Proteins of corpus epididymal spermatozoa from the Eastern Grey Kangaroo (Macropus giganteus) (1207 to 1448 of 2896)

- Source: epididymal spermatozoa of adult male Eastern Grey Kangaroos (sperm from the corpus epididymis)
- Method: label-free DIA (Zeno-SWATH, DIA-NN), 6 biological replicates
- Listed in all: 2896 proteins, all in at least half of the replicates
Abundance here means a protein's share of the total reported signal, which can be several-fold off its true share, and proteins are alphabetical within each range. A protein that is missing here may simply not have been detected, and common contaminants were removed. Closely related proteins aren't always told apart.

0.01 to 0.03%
- A0A4X2KLB3 – EF-hand domain-containing protein from Vombatus ursinus
- A0A4X2LHH1 – Carnitine O-palmitoyltransferase 2, mitochondrial from Vombatus ursinus
- A0A4X2LJZ3 – Prefoldin subunit 3 from Vombatus ursinus
- A0A4X2M0J2 – Cx9C motif-containing protein 4 from Vombatus ursinus
- ABHD16A – Phosphatidylserine lipase ABHD16A from Vombatus ursinus
- ACAD10 – LOW QUALITY PROTEIN: acyl-CoA dehydrogenase family member 10 from Phascolarctos cinereus
- ACOT7 – palmitoyl-CoA hydrolase from Phascolarctos cinereus
- ACP1 – Low molecular weight phosphotyrosine protein phosphatase from Vombatus ursinus
- AIMP1 – Aminoacyl tRNA synthase complex-interacting multifunctional protein 1 isoform X2 from Phascolarctos cinereus
- AK4 – Adenylate kinase 4, mitochondrial from Vombatus ursinus
- AKR1B1 – aldose reductase from Phascolarctos cinereus
- ANXA1 – Annexin from Phascolarctos cinereus
- ARFIP1 – ARF interacting protein 1 from Vombatus ursinus
- ARHGAP1 – Rho GTPase activating protein 1 from Vombatus ursinus
- ARPC5 – Actin-related protein 2/3 complex subunit 5 from Vombatus ursinus
- ASNA1 – Guided entry of tail-anchored proteins factor 3, ATPase from Vombatus ursinus
- ATAD1 – Outer mitochondrial transmembrane helix translocase from Vombatus ursinus
- ATP6V1D – V-type proton ATPase subunit D from Vombatus ursinus
- ATP6V1F – V-type proton ATPase subunit F from Vombatus ursinus
- BIN1 – Bridging integrator 1 from Vombatus ursinus
- BPHL – Valacyclovir hydrolase from Phascolarctos cinereus
- BSPRY – B-box and SPRY domain containing from Vombatus ursinus
- BTBD16 – BTB/POZ domain-containing protein 16 from Phascolarctos cinereus
- CAMK2G – calcium/calmodulin-dependent protein kinase from Phascolarctos cinereus
- CAPS – Calcyphosin isoform X2 from Phascolarctos cinereus
- CARNMT1 – Carnosine N-methyltransferase from Vombatus ursinus
- CAVIN1 – Caveolae associated protein 1 from Vombatus ursinus
- CD81 – Tetraspanin from Vombatus ursinus
- CENPA – Centromere protein A from Vombatus ursinus
- CFAP45 – Cilia- and flagella-associated protein 45 from Phascolarctos cinereus
- CFAP53 – Cilia- and flagella-associated protein 53 from Vombatus ursinus
- CHCHD3 – MICOS complex subunit MIC19 isoform X1 from Phascolarctos cinereus
- COG3 – Conserved oligomeric Golgi complex subunit 3 from Phascolarctos cinereus
- CPT2 – Carnitine O-palmitoyltransferase 2, mitochondrial from Phascolarctos cinereus
- CRELD2 – protein disulfide-isomerase from Phascolarctos cinereus
- CSAD – Cysteine sulfinic acid decarboxylase isoform X1 from Phascolarctos cinereus
- CSNK1A1 – Casein kinase I isoform alpha from Phascolarctos cinereus
- CSNK2A2 – Casein kinase II subunit alpha from Vombatus ursinus
- CYBC1 – Essential for reactive oxygen species protein from Vombatus ursinus
- DARS1 – Aspartate--tRNA ligase, cytoplasmic from Vombatus ursinus
- DCTN2 – Dynactin subunit 2 from Vombatus ursinus
- DDX6 – Probable ATP-dependent RNA helicase DDX6 from Vombatus ursinus
- DNAH1 – Dynein axonemal heavy chain 1 from Phascolarctos cinereus
- DNAH8 – LOW QUALITY PROTEIN: dynein heavy chain 8, axonemal from Phascolarctos cinereus
- DNAJA2 – DnaJ homolog subfamily A member 2 from Vombatus ursinus
- DNAJA4 – DnaJ homolog subfamily A member 4 isoform X2 from Phascolarctos cinereus
- DNAJB6 – DnaJ homolog subfamily B member 6 isoform X1 from Phascolarctos cinereus
- DNAL1 – Dynein axonemal light chain 1 from Vombatus ursinus
- DNM2 – Dynamin-2 from Phascolarctos cinereus
- DPM1 – Dolichol-phosphate mannosyltransferase subunit 1 from Vombatus ursinus
- DYNLT1 – Dynein light chain Tctex-type 1 from Phascolarctos cinereus
- ECH1 – Delta(3,5)-Delta(2,4)-dienoyl-CoA isomerase, mitochondrial from Phascolarctos cinereus
- EFCAB6 – EF-hand calcium-binding domain-containing protein 6 from Phascolarctos cinereus
- EFR3A – Protein EFR3 homolog A from Vombatus ursinus
- EHD1 – EH domain-containing protein 1 from Phascolarctos cinereus
- EIF2A – Eukaryotic translation initiation factor 2A from Phascolarctos cinereus
- EIF3L – Eukaryotic translation initiation factor 3 subunit L from Vombatus ursinus
- EIF4E – Eukaryotic translation initiation factor 4E from Vombatus ursinus
- EIF5A – Eukaryotic translation initiation factor 5A from Phascolarctos cinereus
- ELP1 – Elongator complex protein 1 from Phascolarctos cinereus
- EMC8 – ER membrane protein complex subunit 8 from Vombatus ursinus
- ESD – S-formylglutathione hydrolase from Phascolarctos cinereus
- ETF1 – Eukaryotic peptide chain release factor subunit 1 from Vombatus ursinus
- FAM78A – Family with sequence similarity 78 member A from Vombatus ursinus
- FASN – Fatty acid synthase from Phascolarctos cinereus
- FBXO22 – F-box protein 22 from Vombatus ursinus
- FLNB – Filamin B from Vombatus ursinus
- FSIP2 – Fibrous sheath-interacting protein 2 isoform X1 from Phascolarctos cinereus
- GALK2 – N-acetylgalactosamine kinase from Vombatus ursinus
- GARS – Glycine--tRNA ligase from Phascolarctos cinereus
- GAS8 – Dynein regulatory complex subunit 4 from Phascolarctos cinereus
- GLG1 – Golgi apparatus protein 1 from Vombatus ursinus
- GLRX3 – Glutaredoxin-3 from Vombatus ursinus
- GNAI2 – Guanine nucleotide-binding protein G(i) subunit alpha-2 from Vombatus ursinus
- GNG12 – Guanine nucleotide-binding protein subunit gamma from Phascolarctos cinereus
- GPAA1 – GPI-anchor transamidase component GPAA1 from Vombatus ursinus
- GPT2 – alanine transaminase from Vombatus ursinus
- GSK3A – [tau protein] kinase from Vombatus ursinus
- GSPT1 – Eukaryotic peptide chain release factor GTP-binding subunit ERF3A isoform X1 from Phascolarctos cinereus
- GSS – Glutathione synthetase from Phascolarctos cinereus
- HACD3 – Very-long-chain (3R)-3-hydroxyacyl-CoA dehydratase from Vombatus ursinus
- HDAC11 – Histone deacetylase 11 from Vombatus ursinus
- HEBP2 – Heme-binding protein 2 from Vombatus ursinus
- HNMT – Histamine N-methyltransferase from Phascolarctos cinereus
- HSPBP1 – Hsp70-binding protein 1 from Vombatus ursinus
- IBA57 – Iron-sulfur cluster assembly factor IBA57, mitochondrial from Phascolarctos cinereus
- INPP1 – Inositol polyphosphate 1-phosphatase from Phascolarctos cinereus
- IST1 – IST1 homolog from Vombatus ursinus
- KRT19 – Keratin, type I cytoskeletal 19 from Phascolarctos cinereus
- LETM2 – LETM1 domain-containing protein LETM2, mitochondrial from Phascolarctos cinereus
- LOC110193055 – Fibronectin type-III domain-containing protein 3A-like from Phascolarctos cinereus
- LOC110193362 – Non-structural maintenance of chromosomes element 3 homolog from Phascolarctos cinereus
- LOC110197003 – Dimethylaniline monooxygenase [N-oxide-forming] from Phascolarctos cinereus
- LOC110213517 – Glutathione S-transferase from Phascolarctos cinereus
- LOC110214881 – Carbonyl reductase (NADPH) from Phascolarctos cinereus
- LOC110221646 – ATP-binding cassette sub-family A member 3-like isoform X1 from Phascolarctos cinereus
- LOC110223043 – Malignant T-cell-amplified sequence from Phascolarctos cinereus
- LOC114026056 – Guanine nucleotide-binding protein subunit alpha from Vombatus ursinus
- LOC114031167 – non-specific serine/threonine protein kinase from Vombatus ursinus
- LOC114043059 – Ubiquitin carboxyl-terminal hydrolase from Vombatus ursinus
- LOC114044631 – Core Histone H2A/H2B/H3 domain-containing protein from Vombatus ursinus
- LOC114045115 – Cytochrome c oxidase subunit 7A2-like, mitochondrial from Vombatus ursinus
- LOC114049649 – Bifunctional glutamate/proline--tRNA ligase from Vombatus ursinus
- LOC114050013 – 3'(2'),5'-bisphosphate nucleotidase 1 from Vombatus ursinus
- LOC114050467 – Glycerol-3-phosphate dehydrogenase [NAD(+)] from Vombatus ursinus
- LOC114050535 – Oxysterol-binding protein from Vombatus ursinus
- LOC114052384 – medium-chain acyl-CoA ligase from Vombatus ursinus
- LOC114054217 – V-type proton ATPase subunit H from Vombatus ursinus
- LRRC74A – Leucine-rich repeat-containing protein 74A isoform X1 from Phascolarctos cinereus
- LYPLA1 – Acyl-protein thioesterase 1 from Phascolarctos cinereus
- M6PR – Cation-dependent mannose-6-phosphate receptor from Vombatus ursinus
- MAIP1 – Matrix AAA peptidase interacting protein 1 from Vombatus ursinus
- MAPK3 – Mitogen-activated protein kinase from Vombatus ursinus
- MAPRE1 – Microtubule-associated protein RP/EB family member 1 from Vombatus ursinus
- MCFD2 – Multiple coagulation factor deficiency 2, ER cargo receptor complex subunit from Vombatus ursinus
- MOSPD2 – Motile sperm domain-containing protein 2 isoform X1 from Phascolarctos cinereus
- MROH1 – Maestro heat-like repeat-containing protein family member 1 isoform X1 from Phascolarctos cinereus
- MYO6 – Unconventional myosin-VI from Phascolarctos cinereus
- NAE1 – NEDD8-activating enzyme E1 regulatory subunit from Phascolarctos cinereus
- NAPA – Alpha-soluble NSF attachment protein from Phascolarctos cinereus
- NAPEPLD – N-acyl-phosphatidylethanolamine-hydrolyzing phospholipase D from Vombatus ursinus
- NDUFA12 – NADH dehydrogenase [ubiquinone] 1 alpha subcomplex subunit 12 from Phascolarctos cinereus
- NME3 – Nucleoside diphosphate kinase from Vombatus ursinus
- NME7 – Nucleoside diphosphate kinase homolog 7 from Vombatus ursinus
- NMNAT1 – Nicotinamide-nucleotide adenylyltransferase from Phascolarctos cinereus
- NONO – Non-POU domain-containing octamer-binding protein from Vombatus ursinus
- NSUN3 – NOP2/Sun RNA methyltransferase 3 from Vombatus ursinus
- NUDT12 – NAD-capped RNA hydrolase NUDT12 from Vombatus ursinus
- NUDT2 – Bis(5'-nucleosyl)-tetraphosphatase [asymmetrical] from Phascolarctos cinereus
- NUP155 – Nuclear pore complex protein Nup155 from Vombatus ursinus
- NUP210L – Nuclear pore membrane glycoprotein 210-like isoform X4 from Phascolarctos cinereus
- NUP93 – Nuclear pore complex protein Nup93 from Phascolarctos cinereus
- PDCD6 – Programmed cell death protein 6 from Vombatus ursinus
- PDP1 – [Pyruvate dehydrogenase [acetyl-transferring]]-phosphatase 1, mitochondrial from Vombatus ursinus
- PDZK1 – Na(+)/H(+) exchange regulatory cofactor NHE-RF3 from Phascolarctos cinereus
- PFDN1 – Prefoldin subunit 1 from Phascolarctos cinereus
- PFKL – ATP-dependent 6-phosphofructokinase from Phascolarctos cinereus
- PGM2L1 – Phosphoglucomutase 2 like 1 from Vombatus ursinus
- PI4KA – Phosphatidylinositol 4-kinase alpha from Phascolarctos cinereus
- PLAA – Phospholipase A-2-activating protein from Phascolarctos cinereus
- PLEKHH2 – Pleckstrin homology domain-containing family H member 2 from Phascolarctos cinereus
- PPA2 – inorganic diphosphatase from Vombatus ursinus
- PROM2 – Prominin-2 isoform X1 from Phascolarctos cinereus
- PRRC1 – Protein PRRC1 from Vombatus ursinus
- PSIP1 – PC4 and SFRS1-interacting protein from Vombatus ursinus
- PSMD7 – 26S proteasome non-ATPase regulatory subunit 7 from Vombatus ursinus
- PSME3 – Proteasome activator complex subunit 3 from Vombatus ursinus
- PTBP3 – Polypyrimidine tract-binding protein 1 from Vombatus ursinus
- PTPMT1 – Phosphatidylglycerophosphatase and protein-tyrosine phosphatase 1 from Phascolarctos cinereus
- PUDP – Pseudouridine-5'-phosphatase from Vombatus ursinus
- PURA – Purine rich element binding protein A from Vombatus ursinus
- QSOX1 – Sulfhydryl oxidase from Phascolarctos cinereus
- RAB18 – Ras-related protein Rab-18 from Phascolarctos cinereus
- RAB3A – small monomeric GTPase from Phascolarctos cinereus
- RANGAP1 – Ran GTPase-activating protein 1 from Phascolarctos cinereus
- RDH14 – Retinol dehydrogenase 14 from Vombatus ursinus
- RPL32 – 60S ribosomal protein L32 from Phascolarctos cinereus
- RPL9 – Large ribosomal subunit protein uL6 from Phascolarctos cinereus
- RPS21 – 40S ribosomal protein S21 from Phascolarctos cinereus
- RUVBL1 – RuvB-like helicase from Vombatus ursinus
- SIRT5 – NAD-dependent protein deacylase sirtuin-5, mitochondrial from Vombatus ursinus
- SLC25A18 – Mitochondrial glutamate carrier 2 from Phascolarctos cinereus
- SMPDL3A – Acid sphingomyelinase-like phosphodiesterase from Phascolarctos cinereus
- SPATA19 – Spermatosis associated 19 from Vombatus ursinus
- SPG7 – Mitochondrial inner membrane m-AAA protease component paraplegin from Vombatus ursinus
- SRP72 – Signal recognition particle subunit SRP72 from Phascolarctos cinereus
- SRSF3 – Serine/arginine-rich splicing factor 3 from Vombatus ursinus
- STOML2 – Stomatin-like protein 2, mitochondrial from Vombatus ursinus
- SUOX – Sulfite oxidase, mitochondrial from Phascolarctos cinereus
- TAMM41 – Phosphatidate cytidylyltransferase, mitochondrial from Vombatus ursinus
- TEKT1 – Tektin from Phascolarctos cinereus
- TM9SF1 – Transmembrane 9 superfamily member from Vombatus ursinus
- TOMM40 – Uncharacterized protein from Vombatus ursinus
- TOMM70 – Mitochondrial import receptor subunit TOM70 from Vombatus ursinus
- TPM3 – Tropomyosin alpha-3 chain isoform X3 from Phascolarctos cinereus
- TXNRD2 – thioredoxin-disulfide reductase (NADPH) from Phascolarctos cinereus
- UBE3A – Ubiquitin-protein ligase E3A from Vombatus ursinus
- UCHL5 – Ubiquitin carboxyl-terminal hydrolase from Vombatus ursinus
- UFD1 – Ubiquitin recognition factor in ER-associated degradation protein 1 from Vombatus ursinus
- UGP2 – UTP--glucose-1-phosphate uridylyltransferase from Vombatus ursinus
- VAPB – VAMP associated protein B and C from Vombatus ursinus
- VPS36 – Vacuolar protein-sorting-associated protein 36 from Vombatus ursinus
- VTA1 – Vacuolar protein sorting-associated protein VTA1 homolog from Vombatus ursinus
- YARS1 – Tyrosine--tRNA ligase from Vombatus ursinus
- ZC2HC1B – Zinc finger C2HC domain-containing protein 1B isoform X2 from Phascolarctos cinereus

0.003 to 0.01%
- A0A4X2MCC4 – Tricarboxylate transport protein, mitochondrial from Vombatus ursinus
- ACAA1 – Acetyl-CoA acyltransferase 1 from Vombatus ursinus
- ADAM10 – Disintegrin and metalloproteinase domain-containing protein 10 from Phascolarctos cinereus
- AK7 – Adenylate kinase 7 from Vombatus ursinus
- AP1G1 – AP-1 complex subunit gamma from Vombatus ursinus
- AP2A2 – AP-2 complex subunit alpha from Phascolarctos cinereus
- ARMC3 – Armadillo repeat-containing protein 3 isoform X1 from Phascolarctos cinereus
- ATP2B1 – Calcium-transporting ATPase from Vombatus ursinus
- ATPAF2 – ATP synthase mitochondrial F1 complex assembly factor 2 from Vombatus ursinus
- CAMK4 – Calcium/calmodulin-dependent protein kinase type IV from Vombatus ursinus
- CAPN2 – Calpain-2 catalytic subunit from Phascolarctos cinereus
- CCDC168 – Coiled-coil domain-containing protein 168 isoform X1 from Phascolarctos cinereus
- CCDC183 – Coiled-coil domain-containing protein 183 isoform X1 from Phascolarctos cinereus
- CCDC42 – Coiled-coil domain-containing protein 42 from Phascolarctos cinereus
- COMT – Catechol O-methyltransferase from Vombatus ursinus
- COPS6 – COP9 signalosome complex subunit 6 from Vombatus ursinus
- CTNND1 – Catenin delta 1 from Vombatus ursinus
- DCLK1 – Serine/threonine-protein kinase DCLK1 from Phascolarctos cinereus
- DCTN1 – Dynactin subunit 1 from Vombatus ursinus
- DCTN5 – Dynactin subunit 5 from Vombatus ursinus
- DDX1 – ATP-dependent RNA helicase from Phascolarctos cinereus
- DHX15 – ATP-dependent RNA helicase DHX15 from Vombatus ursinus
- DNAJC19 – Mitochondrial import inner membrane translocase subunit TIM14 from Phascolarctos cinereus
- DNPEP – Aspartyl aminopeptidase from Vombatus ursinus
- ECHDC2 – Enoyl-CoA hydratase domain-containing protein 2, mitochondrial from Phascolarctos cinereus
- GORASP2 – Golgi reassembly stacking protein 2 from Vombatus ursinus
- HDHD2 – Haloacid dehalogenase-like hydrolase domain-containing protein 2 from Vombatus ursinus
- LOC110193025 – Charged multivesicular body protein 1b-2 from Phascolarctos cinereus
- LOC110203193 – LOW QUALITY PROTEIN: UPF0764 protein C16orf89 homolog from Phascolarctos cinereus
- LOC110222819 – Hsp70-interacting protein N-terminal domain-containing protein from Phascolarctos cinereus
- LOC114042642 – Cytochrome c oxidase subunit 5A, mitochondrial from Vombatus ursinus
- LRPPRC – Leucine-rich PPR motif-containing protein, mitochondrial from Vombatus ursinus
- MAT2B – Methionine adenosyltransferase 2 subunit beta from Vombatus ursinus
- MCCC2 – Methylcrotonoyl-CoA carboxylase beta chain, mitochondrial from Phascolarctos cinereus
- MTAP – S-methyl-5'-thioadenosine phosphorylase from Vombatus ursinus
- MVP – Major vault protein from Vombatus ursinus
- NPLOC4 – Nuclear protein localization protein 4 homolog from Vombatus ursinus
- PAFAH1B3 – Platelet-activating factor acetylhydrolase IB subunit alpha1 from Vombatus ursinus
- PLS3 – Plastin-3 from Vombatus ursinus
- PREB – Prolactin regulatory element-binding protein from Vombatus ursinus
- QDPR – Dihydropteridine reductase from Phascolarctos cinereus
- RPN2 – Dolichyl-diphosphooligosaccharide--protein glycosyltransferase subunit 2 from Phascolarctos cinereus
- RSU1 – Ras suppressor protein 1 from Phascolarctos cinereus
- SEL1L – Protein sel-1 homolog 1 from Phascolarctos cinereus
- SLC25A35 – Solute carrier family 25 member 35 from Vombatus ursinus
- SLC27A1 – Arachidonate--CoA ligase from Vombatus ursinus
- SPARC – SPARC from Vombatus ursinus
- SRP54 – Signal recognition particle 54 kDa protein from Vombatus ursinus
- TAGLN – Transgelin from Vombatus ursinus
- THNSL1 – Threonine synthase-like 1 isoform X2 from Phascolarctos cinereus
- TIMM8A – Mitochondrial import inner membrane translocase subunit from Phascolarctos cinereus
- TOGARAM2 – TOG array regulator of axonemal microtubules 2 from Vombatus ursinus
- TRIM28 – Transcription intermediary factor 1-beta from Phascolarctos cinereus
- UBE2L3 – E2 ubiquitin-conjugating enzyme from Phascolarctos cinereus
- VAT1 – Synaptic vesicle membrane protein VAT-1 homolog from Vombatus ursinus
- VPS29 – Vacuolar protein sorting-associated protein 29 from Vombatus ursinus
- VTN – Vitronectin from Phascolarctos cinereus